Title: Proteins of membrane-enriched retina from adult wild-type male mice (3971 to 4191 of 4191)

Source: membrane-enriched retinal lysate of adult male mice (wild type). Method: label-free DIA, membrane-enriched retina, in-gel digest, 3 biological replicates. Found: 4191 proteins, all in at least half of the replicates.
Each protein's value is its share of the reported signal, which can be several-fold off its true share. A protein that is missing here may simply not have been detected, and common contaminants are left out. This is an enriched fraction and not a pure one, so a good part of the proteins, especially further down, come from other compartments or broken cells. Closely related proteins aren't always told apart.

gene	protein	abundance (ppm)	detected in	annotated in
Ext2	Exostosin-2	9.6	3/3	Golgi and endoplasmic reticulum
Mical3	[F-actin]-monooxygenase MICAL3	9.6	3/3	cytoplasm and cell cortex
Cul7	Cullin-7	9.6	3/3	cytoplasm and cytoskeleton
Psip1	PC4 and SFRS1-interacting protein	9.6	3/3	nucleus
Coq6	Ubiquinone biosynthesis monooxygenase COQ6, mitochondrial	9.6	3/3	mitochondrion and Golgi
Abca6	ATP-binding cassette sub-family A member 6	9.6	3/3	Golgi
Osbpl11	Oxysterol-binding protein-related protein 11	9.5	3/3	late endosome membrane and Golgi
Exosc1	Exosome complex component CSL4	9.5	3/3	nucleus and nucleolus
Tgfb2	Transforming growth factor beta-2 proprotein	9.5	3/3	secreted and extracellular space
Prex1	Phosphatidylinositol 3,4,5-trisphosphate-dependent Rac exchanger 1 protein	9.5	2/3	cytoplasm and cytosol
Tbl3	Transducin beta-like protein 3	9.4	3/3	nucleus and nucleolus
Leng8	Leukocyte receptor cluster member 8 homolog	9.4	3/3	
Parn	Poly(A)-specific ribonuclease PARN	9.4	2/3	nucleus and cytoplasm
Patl1	Protein PAT1 homolog 1	9.4	2/3	cytoplasm and p-body
Vipas39	Spermatogenesis-defective protein 39 homolog	9.4	3/3	cytoplasm and cytoplasmic vesicle
Enpp4	Bis(5'-adenosyl)-triphosphatase enpp4	9.3	3/3	cell membrane
Ston2	Stonin-2	9.3	3/3	cytoplasm and membrane
Ptcd1	Pentatricopeptide repeat-containing protein 1, mitochondrial	9.3	3/3	mitochondrion
Phlpp2	PH domain leucine-rich repeat-containing protein phosphatase 2	9.2	2/3	cytoplasm and membrane
Pkn2	Serine/threonine-protein kinase N2	9.2	3/3	cytoplasm and nucleus
Gas1	Growth arrest-specific protein 1	9.2	3/3	cell membrane
Map4k3	Mitogen-activated protein kinase kinase kinase kinase 3	9.1	3/3	
Ttc5	Tetratricopeptide repeat protein 5	9	2/3	nucleus and cytoplasm
Nol3	Nucleolar protein 3	9	3/3	cytoplasm and mitochondrion
Lrrn1	Leucine-rich repeat neuronal protein 1	9	3/3	membrane
Pds5a	Sister chromatid cohesion protein PDS5 homolog A	8.9	3/3	nucleus
Txndc9	Thioredoxin domain-containing protein 9	8.9	3/3	cytoplasm and nucleus
Cacna1e	Voltage-dependent R-type calcium channel subunit alpha-1E	8.8	3/3	membrane
Osbpl10	Oxysterol-binding protein-related protein 10	8.8	3/3	cytoplasm and cytoskeleton
Rbm33	RNA-binding protein 33	8.8	3/3	nucleus and cytoplasm
Mrto4	mRNA turnover protein 4 homolog	8.8	3/3	nucleus and nucleolus
Letmd1	LETM1 domain-containing protein 1	8.8	3/3	mitochondrion and nucleus
Epg5	Ectopic P granules protein 5 homolog	8.8	2/3	cytoplasm and perinuclear region
Ptk2	Focal adhesion kinase 1	8.8	2/3	cell junction and focal adhesion
Idi1	Isopentenyl-diphosphate Delta-isomerase 1	8.7	3/3	peroxisome
Bicd1	Protein bicaudal D homolog 1	8.7	3/3	Golgi
Cand2	Cullin-associated NEDD8-dissociated protein 2	8.7	2/3	nucleus
Plcxd2	PI-PLC X domain-containing protein 2	8.6	3/3	nucleus
Usp24	Ubiquitin carboxyl-terminal hydrolase 24	8.6	2/3	
Rpap1	RNA polymerase II-associated protein 1	8.6	2/3	nucleus
Kcmf1	E3 ubiquitin-protein ligase KCMF1	8.5	3/3	cytoplasm and late endosome
Ofd1	Centriole and centriolar satellite protein OFD1	8.5	3/3	cytoplasm and cytoskeleton
Dnajc17	DnaJ homolog subfamily C member 17	8.5	3/3	cytoplasm and nucleus
Ppp2r5b	Serine/threonine-protein phosphatase 2A 56 kDa regulatory subunit beta isoform	8.5	3/3	cytoplasm
Fndc3a	Fibronectin type-III domain-containing protein 3A	8.5	2/3	Golgi
Hdhd3	Haloacid dehalogenase-like hydrolase domain-containing protein 3	8.4	3/3	
Slc25a19	Mitochondrial thiamine pyrophosphate carrier	8.4	3/3	mitochondrion
Ckm	Creatine kinase M-type	8.4	2/3	cytoplasm
Ptbp3	Polypyrimidine tract-binding protein 3	8.4	3/3	
Spg11	Spatacsin	8.3	3/3	cytoplasm and cytosol
Rpp38	Ribonuclease P protein subunit p38	8.3	3/3	nucleus and nucleolus
F8a1	40-kDa huntingtin-associated protein	8.3	3/3	cytoplasm and nucleus
Tpgs1	Tubulin polyglutamylase complex subunit 1	8.3	3/3	cytoplasm and cytoskeleton
Arl1	ADP-ribosylation factor-like protein 1	8.2	3/3	Golgi and membrane
Wdr3	WD repeat-containing protein 3	8.2	3/3	nucleus and nucleolus
Disp2	Protein dispatched homolog 2	8.2	2/3	membrane
Lrsam1	E3 ubiquitin-protein ligase LRSAM1	8.2	2/3	cytoplasm
Serpina3k	Serine protease inhibitor A3K	8.2	2/3	secreted
Trim32	E3 ubiquitin-protein ligase TRIM32	8.1	2/3	cytoplasm
Mast3	Microtubule-associated serine/threonine-protein kinase 3	8.1	2/3	cytoplasm
Alms1	Centrosome-associated protein ALMS1	8.1	3/3	cytoplasm and cytoskeleton
Pdlim3	PDZ and LIM domain protein 3	8.1	2/3	cytoplasm and myofibril
Smg5	Nonsense-mediated mRNA decay factor SMG5	8.1	3/3	cytoplasm and nucleus
Slitrk3	SLIT and NTRK-like protein 3	8.1	2/3	membrane
Tor1a	Torsin-1A	8.1	2/3	endoplasmic reticulum and nucleus
Pcnt	Pericentrin	8.1	2/3	cytoplasm and cytoskeleton
Nudt2	Bis(5'-nucleosyl)-tetraphosphatase [asymmetrical]	8	3/3	
Ptpn21	Tyrosine-protein phosphatase non-receptor type 21	8	2/3	cytoplasm and cytoskeleton
Ears2	Nondiscriminating glutamyl-tRNA synthetase EARS2, mitochondrial	7.9	3/3	mitochondrion
Grm4	Metabotropic glutamate receptor 4	7.9	3/3	cell membrane
Rabl6	Rab-like protein 6	7.9	2/3	nucleus and cytoplasm
Slc6a5	Sodium- and chloride-dependent glycine transporter 2	7.9	3/3	cell membrane
Gmeb1	Glucocorticoid modulatory element-binding protein 1	7.8	2/3	nucleus and cytoplasm
Limch1	LIM and calponin homology domains-containing protein 1	7.7	3/3	cytoplasm and cytoskeleton
Noc2l	Nucleolar complex protein 2 homolog	7.7	3/3	nucleus and nucleoplasm
Os9	Protein OS-9	7.7	3/3	endoplasmic reticulum
Tbl1x	F-box-like/WD repeat-containing protein TBL1X	7.6	3/3	nucleus
Dhx40	Probable ATP-dependent RNA helicase DHX40	7.6	3/3	
Slit1	Slit homolog 1 protein	7.5	3/3	secreted
Kpna1	Importin subunit alpha-5	7.4	3/3	cytoplasm and nucleus
Slc26a4	Pendrin	7.4	2/3	apical cell membrane and cell membrane
Bysl	Bystin	7.4	3/3	cytoplasm and nucleus
Tfam	Transcription factor A, mitochondrial	7.4	3/3	mitochondrion and nucleus
Pcare	Photoreceptor cilium actin regulator	7.3	2/3	cell projection and cilium
Tiprl	TIP41-like protein	7.3	3/3	cytoplasm
Setd3	Actin-histidine N-methyltransferase	7.2	3/3	cytoplasm and nucleus
Cbr3	Carbonyl reductase [NADPH] 3	7.2	3/3	cytoplasm
Focad	Focadhesin	7.2	3/3	cell junction and focal adhesion
Plg	Plasminogen	7.2	2/3	secreted
Vgf	Neurosecretory protein VGF	7.1	3/3	secreted and cytoplasmic vesicle
Bag3	BAG family molecular chaperone regulator 3	7.1	3/3	nucleus and cytoplasm
Gprasp2	G-protein coupled receptor-associated sorting protein 2	7.1	3/3	
Cpne9	Copine-9	7	3/3	
Fyn	Tyrosine-protein kinase Fyn	7	3/3	cytoplasm and nucleus
Cutc	Copper homeostasis protein cutC homolog	7	2/3	cytoplasm and nucleus
Gja1	Gap junction alpha-1 protein	7	3/3	cell membrane and cell junction
Pla2g4a	Cytosolic phospholipase A2	6.9	3/3	cytoplasm and Golgi
Unc5a	Netrin receptor UNC5A	6.9	2/3	cell membrane and membrane raft
Golga3	Golgin subfamily A member 3	6.9	2/3	cytoplasm and Golgi
Fnbp4	Formin-binding protein 4	6.9	2/3	
Wasf2	Actin-binding protein WASF2	6.8	3/3	cytoplasm and cytoskeleton
Cdc16	Cell division cycle protein 16 homolog	6.8	3/3	
Mon1b	Vacuolar fusion protein MON1 homolog B	6.8	3/3	
Dtd2	D-aminoacyl-tRNA deacylase 2	6.8	3/3	cytoplasm
Gpsm2	G-protein-signaling modulator 2	6.7	3/3	cytoplasm and cell cortex
Bcar1	Breast cancer anti-estrogen resistance protein 1	6.6	2/3	cell junction and focal adhesion
Serac1	Protein SERAC1	6.6	2/3	mitochondrion and endoplasmic reticulum
Pdp1	[Pyruvate dehydrogenase [acetyl-transferring]]-phosphatase 1, mitochondrial	6.6	3/3	mitochondrion
Agtpbp1	Cytosolic carboxypeptidase 1	6.6	3/3	cytoplasm and cytosol
Ankzf1	tRNA endonuclease ANKZF1	6.5	2/3	cytoplasm
Tm7sf3	Transmembrane 7 superfamily member 3	6.5	3/3	cell membrane
Cntnap4	Contactin-associated protein-like 4	6.5	2/3	presynaptic cell membrane
Ric8a	Chaperone Ric-8A	6.5	3/3	cytoplasm and cell cortex
Pan2	PAN2-PAN3 deadenylation complex catalytic subunit Pan2	6.4	3/3	cytoplasm and p-body
Lig3	DNA ligase 3	6.4	3/3	nucleus
Ap1s1	AP-1 complex subunit sigma-1A	6.4	3/3	Golgi and cytoplasmic vesicle membrane
Dysf	Dysferlin	6.4	3/3	cell membrane and sarcolemma
Rgs11	Regulator of G-protein signaling 11	6.4	3/3	
Ubr3	E3 ubiquitin-protein ligase UBR3	6.3	3/3	membrane
Mpi	Mannose-6-phosphate isomerase	6.3	3/3	cytoplasm
Ctps1	CTP synthase 1	6.2	3/3	cytoplasm and cytosol
Rbm45	RNA-binding protein 45	6.1	3/3	cytoplasm and nucleus
Ptp4a3	Protein tyrosine phosphatase type IVA 3	6.1	3/3	cell membrane and early endosome
Osbpl2	Oxysterol-binding protein-related protein 2	6.1	2/3	cytoplasm and cytosol
Ttpal	Alpha-tocopherol transfer protein-like	6	2/3	
Armh3	Armadillo-like helical domain-containing protein 3	6	2/3	Golgi and cytoplasm
Ulk1	Serine/threonine-protein kinase ULK1	6	3/3	cytoplasm and cytosol
Grin2a	Glutamate receptor ionotropic, NMDA 2A	6	2/3	cell projection and dendritic spine
Mgat5	Alpha-1,6-mannosylglycoprotein 6-beta-N-acetylglucosaminyltransferase A	6	3/3	Golgi and perikaryon
Fuom	Fucose mutarotase	5.9	2/3	
Reps1	RalBP1-associated Eps domain-containing protein 1	5.9	2/3	membrane and clathrin-coated pit
Kcnh1/Kcnh5	Voltage-gated delayed rectifier potassium channel KCNH1	5.9	2/3	cell membrane and nucleus
Tcaf2	TRPM8 channel-associated factor 2	5.9	2/3	cell membrane
Syt6	Synaptotagmin-6	5.8	3/3	cytoplasmic vesicle and secretory vesicle
Adnp	Activity-dependent neuroprotector homeobox protein	5.7	2/3	nucleus and chromosome
Wwp1	NEDD4-like E3 ubiquitin-protein ligase WWP1	5.7	2/3	cytoplasm and cell membrane
Tap2	Antigen peptide transporter 2	5.6	2/3	endoplasmic reticulum
Lrp4	Low-density lipoprotein receptor-related protein 4	5.6	3/3	cell membrane
Scrn3	Secernin-3	5.5	3/3	
Exoc6b	Exocyst complex component 6B	5.5	2/3	
Tsc1	Hamartin	5.5	2/3	lysosome and cytoplasm
Fat4	Protocadherin Fat 4	5.5	2/3	membrane
Terf2	Telomeric repeat-binding factor 2	5.5	3/3	nucleus and chromosome
Il1rapl1	Interleukin-1 receptor accessory protein-like 1	5.4	3/3	cell membrane and cytoplasm
Arap1	Arf-GAP with Rho-GAP domain, ANK repeat and PH domain-containing protein 1	5.4	3/3	cytoplasm and Golgi
Tap1	Antigen peptide transporter 1	5.4	3/3	endoplasmic reticulum
Sos2	Son of sevenless homolog 2	5.3	2/3	
Akt1	RAC-alpha serine/threonine-protein kinase	5.3	2/3	cytoplasm and nucleus
Srpk1	SRSF protein kinase 1	5.3	3/3	cytoplasm and nucleus
Cebpz	CCAAT/enhancer-binding protein zeta	5.3	2/3	nucleus
Snx13	Sorting nexin-13	5.3	2/3	early endosome membrane
Ankrd13a	Ankyrin repeat domain-containing protein 13A	5.2	3/3	cell membrane and late endosome
Kansl3	KAT8 regulatory NSL complex subunit 3	5.2	2/3	nucleus and mitochondrion
Rbm28	RNA-binding protein 28	5.2	3/3	nucleus and nucleolus
Micos13	MICOS complex subunit MIC13	5.2	3/3	mitochondrion
Ipo13	Importin-13	5.1	2/3	cytoplasm and nucleus
Xylt2	Xylosyltransferase 2	5.1	3/3	Golgi and secreted
Polg	DNA polymerase subunit gamma-1	5	2/3	mitochondrion
Txndc11	Thioredoxin domain-containing protein 11	5	2/3	endoplasmic reticulum
Kcna6	Potassium voltage-gated channel subfamily A member 6	5	2/3	cell membrane
Pik3c2a	Phosphatidylinositol 4-phosphate 3-kinase C2 domain-containing subunit alpha	5	2/3	cell membrane and cytoplasmic vesicle
Best2	Bestrophin-2	4.9	2/3	cell membrane and basolateral cell membrane
Abcc5	ATP-binding cassette sub-family C member 5	4.9	2/3	basolateral cell membrane and Golgi
Itpr2	Inositol 1,4,5-trisphosphate-gated calcium channel ITPR2	4.9	3/3	endoplasmic reticulum and cytoplasmic vesicle
Zyg11b	Protein zyg-11 homolog B	4.8	2/3	
Eif5b	Eukaryotic translation initiation factor 5B	4.8	2/3	cytoplasm
Srd5a3	Polyprenal reductase	4.8	2/3	endoplasmic reticulum
Rnf31	E3 ubiquitin-protein ligase RNF31	4.7	2/3	cytoplasm
Cog2	Conserved oligomeric Golgi complex subunit 2	4.7	3/3	Golgi
Xpot	Exportin-T	4.7	2/3	nucleus and cytoplasm
Pik3r2	Phosphatidylinositol 3-kinase regulatory subunit beta	4.7	3/3	
Scaf4	SR-related and CTD-associated factor 4	4.6	2/3	nucleus
Dapk1	Death-associated protein kinase 1	4.6	3/3	
Baiap2	BAR/IMD domain-containing adapter protein 2	4.6	3/3	cytoplasm and membrane
Hace1	E3 ubiquitin-protein ligase HACE1	4.6	2/3	Golgi and cytoplasm
Synm	Synemin	4.5	2/3	cytoplasm and cytoskeleton
Ubr2	E3 ubiquitin-protein ligase UBR2	4.4	2/3	nucleus and chromosome
Pogz	Pogo transposable element with ZNF domain	4.4	2/3	nucleus and chromosome
Cog3	Conserved oligomeric Golgi complex subunit 3	4.3	2/3	Golgi
Sbno1	Protein strawberry notch homolog 1	4.2	2/3	nucleus
Ankrd28	Serine/threonine-protein phosphatase 6 regulatory ankyrin repeat subunit A	4.2	3/3	nucleus and nucleoplasm
Ipo9	Importin-9	4.2	2/3	cytoplasm and nucleus
Itgam	Integrin alpha-M	4	2/3	cell membrane and membrane raft
Btf3	Transcription factor BTF3	3.9	2/3	cytoplasm and nucleus
Dchs1	Protocadherin-16	3.9	2/3	cell membrane
Pum3	Pumilio homolog 3	3.8	3/3	nucleus and nucleolus
Arhgef1	Rho guanine nucleotide exchange factor 1	3.8	2/3	cytoplasm and membrane
Itgb2	Integrin beta-2	3.8	2/3	cell membrane and membrane raft
Msh2	DNA mismatch repair protein Msh2	3.6	2/3	nucleus and chromosome
Fn1	Fibronectin	3.6	2/3	secreted and extracellular space
Fhip1b	FHF complex subunit HOOK-interacting protein 1B	3.6	2/3	
Prkdc	DNA-dependent protein kinase catalytic subunit	3.5	2/3	nucleus and nucleolus
Arel1	Apoptosis-resistant E3 ubiquitin protein ligase 1	3.4	2/3	
Rasgrf1	Ras-specific guanine nucleotide-releasing factor 1	3.4	2/3	
Naaa	N-acylethanolamine-hydrolyzing acid amidase	3.4	3/3	lysosome and membrane
Rock1	Rho-associated protein kinase 1	3.4	2/3	cytoplasm and cytoskeleton
Ubash3b	Ubiquitin-associated and SH3 domain-containing protein B	3.4	2/3	cytoplasm and nucleus
Rint1	RAD50-interacting protein 1	3.3	2/3	cytoplasm and endoplasmic reticulum
Mrpl10	Large ribosomal subunit protein uL10m	3.3	2/3	mitochondrion
Tnk2	Activated CDC42 kinase 1	3	2/3	cell membrane and nucleus
Chadl	Chondroadherin-like protein	2.9	3/3	secreted and extracellular space
Asns	Asparagine synthetase [glutamine-hydrolyzing]	2.9	2/3	
Sphk2	Sphingosine kinase 2	2.8	3/3	lysosome and cytoplasm
Abcc10	ATP-binding cassette sub-family C member 10	2.8	2/3	cell membrane and basolateral cell membrane
Rprd2	Regulation of nuclear pre-mRNA domain-containing protein 2	2.8	2/3	
Taf5	Transcription initiation factor TFIID subunit 5	2.7	2/3	nucleus
Lcp1	Plastin-2	2.6	2/3	cytoplasm and cytoskeleton
Lrch2	Leucine-rich repeat and calponin homology domain-containing protein 2	2.6	3/3	
C5	Complement C5	2.5	2/3	secreted and target cell membrane
Ercc4	DNA repair endonuclease XPF	2.5	3/3	nucleus and chromosome
Pnkp	Bifunctional polynucleotide phosphatase/kinase	2.3	2/3	nucleus
Brinp2	BMP/retinoic acid-inducible neural-specific protein 2	2.2	2/3	secreted
Scn8a	Sodium channel protein type 8 subunit alpha	2	2/3	cell membrane and cell projection
Dock5	Dedicator of cytokinesis protein 5	1.9	2/3	cytoplasm and cell membrane
Gcc2	GRIP and coiled-coil domain-containing protein 2	1.8	2/3	cytoplasm and Golgi
Ubqln4	Ubiquilin-4	1.7	2/3	nucleus and cytoplasm
Bap1	Ubiquitin carboxyl-terminal hydrolase BAP1	1.4	3/3	cytoplasm and nucleus
Abcc4	ATP-binding cassette sub-family C member 4	1.3	2/3	basolateral cell membrane and apical cell membrane
Dolk	Dolichol kinase	1.2	2/3	endoplasmic reticulum
Ascc2	Activating signal cointegrator 1 complex subunit 2	1.2	2/3	nucleus
Btbd9	BTB/POZ domain-containing protein 9	1.1	2/3	